RAB1A (Ras-related protein Rab-1A) in Equus caballus

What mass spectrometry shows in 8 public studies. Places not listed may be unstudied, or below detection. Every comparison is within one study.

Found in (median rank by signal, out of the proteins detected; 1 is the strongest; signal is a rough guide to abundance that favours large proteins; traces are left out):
endometrium [rank 160 of 2000 (1 study)]
left ventricle [rank 520 of 4500 (1 study)]
right ventricle [rank 540 of 4600 (1 study)]
right atrium [rank 560 of 4800 (1 study)]
yolk sac fluid [rank 220 of 660 (1 study)]
left atrium [rank 670 of 4500 (1 study)]
myofibroblasts [rank 700 of 3200 (1 study)]
synovial fluid [rank 340 of 670 (1 study)]
dental pulp [rank 460 of 880 (1 study)]
articular cartilage [rank 1300 of 3000 (1 study)]
superficial digital flexor tendon [rank 1900 of 4600 (1 study)]
deep digital flexor tendon [rank 1800 of 3900 (1 study)]
common digital extensor tendon [rank 1900 of 3800 (1 study)]